## Follistatin (FST), Bos taurus [P50291]

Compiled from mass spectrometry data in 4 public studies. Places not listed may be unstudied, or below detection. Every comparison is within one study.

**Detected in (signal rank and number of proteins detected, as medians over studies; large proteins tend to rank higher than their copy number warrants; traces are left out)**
• milk (Bos mutus with Bos taurus) | #190 of 410 (1 study)
• milk | #200 of 410 (1 study)
• cumulus cells | #840 of 2100 (1 study)
• myoblasts | #2500 of 4800 (1 study)

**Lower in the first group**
• conventional differentiation medium vs undifferentiated myoblasts in myoblast medium — primary bovine myoblast lines derived from skeletal muscle and expanded in culture — 1.9-fold (n=2)

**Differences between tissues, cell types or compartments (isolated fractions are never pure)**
• ovarian cortex vs ovarian medulla — Bos taurus decellularized extracellular matrix — 2.8-fold lower (n=10)